## RH48 Probable DEAD-box ATP-dependent RNA helicase 48 in Arabidopsis thaliana [Q9C8S9]

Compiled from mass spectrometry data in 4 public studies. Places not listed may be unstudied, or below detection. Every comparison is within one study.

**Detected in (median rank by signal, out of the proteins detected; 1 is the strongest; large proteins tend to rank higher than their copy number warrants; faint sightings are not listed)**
• embryo  rank 750 of 1900 (1 study)
• cultured cells  rank 2200 of 3500 (1 study)

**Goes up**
• Arabidopsis thaliana suspension cell cultures; phosphate vs phosphate-starved: 1.9-fold (n=4)
• Arabidopsis thaliana suspension cell cultures; phosphite vs phosphate-starved: 1.6-fold (n=4)
• leaves of mature rosette of Arabidopsis thaliana; ciaf1-1 mutant vs wild type Col-0: 1.4-fold (n=2)

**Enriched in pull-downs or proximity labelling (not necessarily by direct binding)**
• anti-HA pull-downs from mitochondria purified from Arabidopsis thaliana; mtIF3-HA pull-down vs wild-type control pull-down: quantified only in mtIF3-HA (n=2)